Title: Bos taurus MUC15 Mucin-15

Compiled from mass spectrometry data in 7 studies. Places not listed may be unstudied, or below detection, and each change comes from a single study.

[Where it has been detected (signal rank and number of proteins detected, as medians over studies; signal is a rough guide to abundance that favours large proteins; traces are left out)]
* milk (Bos mutus with Bos taurus) | no. 70 of 410 (1 study)
* milk | no. 100 of 400 (3 studies, 78 to 190)
* sour cream (microbial community with Bos taurus) | no. 160 of 400 (1 study)
* milk somatic cells | no. 360 of 1500 (1 study)

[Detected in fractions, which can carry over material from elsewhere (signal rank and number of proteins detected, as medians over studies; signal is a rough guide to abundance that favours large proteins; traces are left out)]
* milk, extracellular vesicles | no. 14 of 500 (2 studies, 7 to 20)
* infant formula, extracellular vesicles | no. 35 of 480 (1 study)
* seminal plasma, extracellular vesicles | no. 92 of 1800 (1 study)